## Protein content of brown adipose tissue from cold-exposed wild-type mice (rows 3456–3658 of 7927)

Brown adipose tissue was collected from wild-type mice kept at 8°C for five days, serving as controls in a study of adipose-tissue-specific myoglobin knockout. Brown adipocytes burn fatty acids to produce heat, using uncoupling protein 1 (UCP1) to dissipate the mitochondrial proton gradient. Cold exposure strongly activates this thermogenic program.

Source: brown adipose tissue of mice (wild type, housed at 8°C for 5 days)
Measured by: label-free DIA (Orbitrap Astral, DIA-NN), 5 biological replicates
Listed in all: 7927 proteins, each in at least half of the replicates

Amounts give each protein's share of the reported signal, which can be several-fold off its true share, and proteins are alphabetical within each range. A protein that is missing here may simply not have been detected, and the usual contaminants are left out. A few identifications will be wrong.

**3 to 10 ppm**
Abat – 4-aminobutyrate aminotransferase, mitochondrial
Abcg2 – Broad substrate specificity ATP-binding cassette transporter ABCG2
Acy1 – Aminoacylase-1
Adcy3 – Adenylate cyclase type 3
Akap10 – A-kinase anchor protein 10, mitochondrial
Amy2a5 – Pancreatic alpha-amylase 2a5
Ankrd40 – Ankyrin repeat domain-containing protein 40
Babam2 – BRISC and BRCA1-A complex member 2
Bicd2 – Protein bicaudal D homolog 2
Bles03 – UPF0696 protein C11orf68 homolog
Bola2 – BolA-like protein 2
Btf3 – Transcription factor BTF3
Camlg – Guided entry of tail-anchored proteins factor CAMLG
Casp6 – Caspase-6
Cbx5 – Chromobox protein homolog 5
Ccdc93 – Coiled-coil domain-containing protein 93
Cdc5l – Cell division cycle 5-like protein
Cdk14 – Cyclin-dependent kinase 14
Cebpzos – Protein CEBPZOS
Ciao1 – Probable cytosolic iron-sulfur protein assembly protein CIAO1
Ciao3 – Cytosolic iron-sulfur assembly component 3
Cmtm6 – CKLF-like MARVEL transmembrane domain-containing protein 6
Cnn2 – Calponin-2
Cnpy4 – Protein canopy homolog 4
Cnrip1 – CB1 cannabinoid receptor-interacting protein 1
Commd1 – COMM domain-containing protein 1
Cox18 – Cytochrome c oxidase assembly protein COX18, mitochondrial
Cryzl1 – Quinone oxidoreductase-like protein 1
Csf1r – Macrophage colony-stimulating factor 1 receptor
Csk – Tyrosine-protein kinase CSK
Cth – Cystathionine gamma-lyase
Ctnna2 – Catenin alpha-2
Ctps2 – CTP synthase 2
Cul4a – Cullin-4A
Cyb5d2 – Neuferricin
Cyp51a1 – Lanosterol 14-alpha demethylase
Cyria – CYFIP-related Rac1 interactor A
Dab2ip – Disabled homolog 2-interacting protein
Dapk3 – Death-associated protein kinase 3
Ddx24 – ATP-dependent RNA helicase DDX24
Ddx42 – ATP-dependent RNA helicase DDX42
Dennd4c – DENN domain-containing protein 4C
Dhx30 – ATP-dependent RNA helicase DHX30
Dhx32 – Putative pre-mRNA-splicing factor ATP-dependent RNA helicase DHX32
Dmd – Dystrophin
Dmtn – Dematin
Dnajb12 – DnaJ homolog subfamily B member 12
Dnajc28 – DnaJ homolog subfamily C member 28
Dock4 – Dedicator of cytokinesis protein 4
Dph2 – 2-(3-amino-3-carboxypropyl)histidine synthase subunit 2
Drap1 – Dr1-associated corepressor
Drg2 – Developmentally-regulated GTP-binding protein 2
Dynlt3 – Dynein light chain Tctex-type 3
Eefsec – Selenocysteine-specific elongation factor
Efemp1 – EGF-containing fibulin-like extracellular matrix protein 1
Emc6 – ER membrane protein complex subunit 6
Epb41l3 – Band 4.1-like protein 3
Eps8 – Epidermal growth factor receptor kinase substrate 8
Erg – Transcriptional regulator ERG
Eri3 – ERI1 exoribonuclease 3
Fblim1 – Filamin-binding LIM protein 1
Fcgrt – IgG receptor FcRn large subunit p51
Fcho2 – F-BAR domain only protein 2
Fhl3 – Four and a half LIM domains protein 3
Fmnl3 – Formin-like protein 3
Fnbp1 – Formin-binding protein 1
Fuom – Fucose mutarotase
Fxr2 – RNA-binding protein FXR2
Gipc1 – PDZ domain-containing protein GIPC1
H2-Aa – H-2 class II histocompatibility antigen, A-U alpha chain
Hcfc1 – Host cell factor 1
Hdgfl3 – Hepatoma-derived growth factor-related protein 3
Hnrnpdl – Heterogeneous nuclear ribonucleoprotein D-like
Idi1 – Isopentenyl-diphosphate Delta-isomerase 1
Igfals – Insulin-like growth factor-binding protein complex acid labile subunit
Inpp5d – Phosphatidylinositol 3,4,5-trisphosphate 5-phosphatase 1
Itgb4 – Integrin beta-4
Kbtbd11 – Kelch repeat and BTB domain-containing protein 11
Klc2 – Kinesin light chain 2
Kyat1 – Kynurenine--oxoglutarate transaminase 1
Lgmn – Legumain
Lifr – Leukemia inhibitory factor receptor
Lmf2 – Lipase maturation factor 2
Lrrc8d – Volume-regulated anion channel subunit LRRC8D
Lsm7 – U6 snRNA-associated Sm-like protein LSm7
Ltf – Lactotransferrin
Ltn1 – E3 ubiquitin-protein ligase listerin
Lyrm2 – LYR motif-containing protein 2
Mapk9 – Mitogen-activated protein kinase 9
Mcm3 – DNA replication licensing factor MCM3
Mfap4 – Microfibril-associated glycoprotein 4
Mfsd10 – Major facilitator superfamily domain-containing protein 10
Mical3 – [F-actin]-monooxygenase MICAL3
Mink1 – Misshapen-like kinase 1
Mob2 – MOB kinase activator 2
Mospd2 – Motile sperm domain-containing protein 2
Mpi – Mannose-6-phosphate isomerase
Mrc2 – C-type mannose receptor 2
Mrpl34 – Large ribosomal subunit protein bL34m
Mrtfb – Myocardin-related transcription factor B
Mta1 – Metastasis-associated protein MTA1
Mtif3 – Translation initiation factor IF-3, mitochondrial
Mtmr2 – Phosphatidylinositol-3,5-bisphosphate 3-phosphatase MTMR2
Naa20 – N-alpha-acetyltransferase 20
Nfia – Nuclear factor 1 A-type
Nme7 – Nucleoside diphosphate kinase homolog 7
Nsun6 – tRNA (cytosine(72)-C(5))-methyltransferase NSUN6
Nudt14 – Uridine diphosphate glucose pyrophosphatase NUDT14
Nudt3 – Diphosphoinositol polyphosphate phosphohydrolase 1
Numb – Protein numb homolog
Nup214 – Nuclear pore complex protein Nup214
Nup37 – Nucleoporin Nup37
Ogfod3 – 2-oxoglutarate and iron-dependent oxygenase domain-containing protein 3
Osbpl2 – Oxysterol-binding protein-related protein 2
P01801 – Ig heavy chain V-III region J606
P01843 – Ig lambda-1 chain C region
P4ha2 – Prolyl 4-hydroxylase subunit alpha-2
Paf1 – RNA polymerase II-associated factor 1 homolog
Parp3 – Protein mono-ADP-ribosyltransferase PARP3
Pex7 – Peroxisomal targeting signal 2 receptor
Pfn2 – Profilin-2
Pgam5 – Serine/threonine-protein phosphatase PGAM5, mitochondrial
Pik3c2a – Phosphatidylinositol 4-phosphate 3-kinase C2 domain-containing subunit alpha
Pkp4 – Plakophilin-4
Plekha1 – Pleckstrin homology domain-containing family A member 1
Plpp1 – Phospholipid phosphatase 1
Plvap – Plasmalemma vesicle-associated protein
Pofut2 – GDP-fucose protein O-fucosyltransferase 2
Poglut3 – Protein O-glucosyltransferase 3
Ppih – Peptidyl-prolyl cis-trans isomerase H
Ppp6r1 – Serine/threonine-protein phosphatase 6 regulatory subunit 1
Praf2 – PRA1 family protein 2
Prkab1 – 5'-AMP-activated protein kinase subunit beta-1
Prp4k – Serine/threonine-protein kinase PRP4 homolog
Pspc1 – Paraspeckle component 1
Ptprm – Receptor-type tyrosine-protein phosphatase mu
Ptrhd1 – Putative peptidyl-tRNA hydrolase PTRHD1
Qrsl1 – Glutamyl-tRNA(Gln) amidotransferase subunit A, mitochondrial
Rab11fip5 – Rab11 family-interacting protein 5
Rab32 – Ras-related protein Rab-32
Rabggtb – Geranylgeranyl transferase type-2 subunit beta
Rabl6 – Rab-like protein 6
Rae1 – mRNA export factor
Ralgapb – Ral GTPase-activating protein subunit beta
Rasgrp2 – RAS guanyl-releasing protein 2
Rb1cc1 – RB1-inducible coiled-coil protein 1
Rgp1 – RAB6A-GEF complex partner protein 2
Rigi – Antiviral innate immune response receptor RIG-I
Rnase4 – Ribonuclease 4
Rngtt – mRNA-capping enzyme
Sap130 – Histone deacetylase complex subunit SAP130
Sc5d – Lathosterol oxidase
Scamp1 – Secretory carrier-associated membrane protein 1
Sec14l1 – SEC14-like protein 1
Sephs1 – Selenide, water dikinase 1
Sh2d3c – SH2 domain-containing protein 3C
Slc25a25 – Mitochondrial adenyl nucleotide antiporter SLC25A25
Slc27a4 – Long-chain fatty acid transport protein 4
Smim12 – Small integral membrane protein 12
Snf8 – Vacuolar-sorting protein SNF8
Snx4 – Sorting nexin-4
Sppl2a – Signal peptide peptidase-like 2A
Sra1 – Steroid receptor RNA activator 1
Sspn – Sarcospan
Ssrp1 – FACT complex subunit SSRP1
Stmn1 – Stathmin
Stx17 – Syntaxin-17
Stxbp1 – Syntaxin-binding protein 1
Sun1 – SUN domain-containing protein 1
Syap1 – Synapse-associated protein 1
Syn1 – Synapsin-1
Syngr1 – Synaptogyrin-1
Tamm41 – Phosphatidate cytidylyltransferase, mitochondrial
Tapbpl – Tapasin-related protein
Tbl1x – F-box-like/WD repeat-containing protein TBL1X
Tdrkh – Tudor and KH domain-containing protein
Thoc1 – THO complex subunit 1
Thumpd1 – THUMP domain-containing protein 1
Tlnrd1 – Talin rod domain-containing protein 1
Tmed3 – Transmembrane emp24 domain-containing protein 3
Tmem41b – Transmembrane protein 41B
Tradd – Tumor necrosis factor receptor type 1-associated DEATH domain protein
Triobp – TRIO and F-actin-binding protein
Tspan18 – Tetraspanin-18
Tspan3 – Tetraspanin-3
Ttc4 – Tetratricopeptide repeat protein 4
Tyw5 – tRNA wybutosine-synthesizing protein 5
Uba7 – Ubiquitin-like modifier-activating enzyme 7
Ube2o – (E3-independent) E2 ubiquitin-conjugating enzyme UBE2O
Ube2z – Ubiquitin-conjugating enzyme E2 Z
Ube4b – Ubiquitin conjugation factor E4 B
Ubl4a – Ubiquitin-like protein 4A
Ugt1a7 – UDP-glucuronosyltransferase 1A7
Uros – Uroporphyrinogen-III synthase
Usp24 – Ubiquitin carboxyl-terminal hydrolase 24
Vps37a – Vacuolar protein sorting-associated protein 37A
Wdr24 – GATOR2 complex protein WDR24
Wdr26 – WD repeat-containing protein 26
Wdr33 – pre-mRNA 3' end processing protein WDR33
Wdr4 – tRNA (guanine-N(7)-)-methyltransferase non-catalytic subunit WDR4
Wdr59 – GATOR2 complex protein WDR59
Wdr7 – WD repeat-containing protein 7
Znf638 – Zinc finger protein 638